Homo sapiens NDP (Norrin)

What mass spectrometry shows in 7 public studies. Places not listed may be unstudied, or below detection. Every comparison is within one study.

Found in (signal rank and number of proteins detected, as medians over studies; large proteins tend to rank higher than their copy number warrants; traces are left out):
- epiretinal membrane; rank 150 of 1200 (1 study)
- inner limiting membrane; rank 120 of 670 (1 study)
- articular chondrocytes; rank 2200 of 7200 (1 study)
- retina; rank 1400 of 2100 (1 study)
- cortical organoids; rank 2700 of 6100 (1 study)

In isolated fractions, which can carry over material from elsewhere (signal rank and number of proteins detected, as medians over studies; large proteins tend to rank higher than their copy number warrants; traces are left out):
- angular gyrus, sarkosyl-insoluble fraction; rank 1300 of 7500 (1 study)

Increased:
- cortical organoids (IDMA medium) vs undifferentiated iPSCs, in 10-week cortical organoids differentiated from human induced pluripotent stem cells vs human induced pluripotent stem cells (UCLiOO017-A-1 line): quantified only in IDMA organoid (n=3)
- cortical organoids (BrainPhys medium) vs undifferentiated iPSCs, in 10-week cortical organoids differentiated from human induced pluripotent stem cells vs human induced pluripotent stem cells (UCLiOO017-A-1 line): quantified only in BrainPhys organoid (n=3)
- early-onset Alzheimer's disease vs age-matched cognitively unimpaired younger controls, in post-mortem middle temporal lobe grey matter from human donors: 2.5x (n=11)
- late-onset Alzheimer's disease vs age-matched cognitively unimpaired older controls, in post-mortem middle temporal lobe grey matter from human donors: 1.8x (n=31)

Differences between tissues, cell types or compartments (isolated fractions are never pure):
- density fraction 8 vs fraction 1, in extracellular vesicles isolated by density gradient from postmortem brain tissue of individuals with Alzheimer's disease: 5.3x higher (n=5)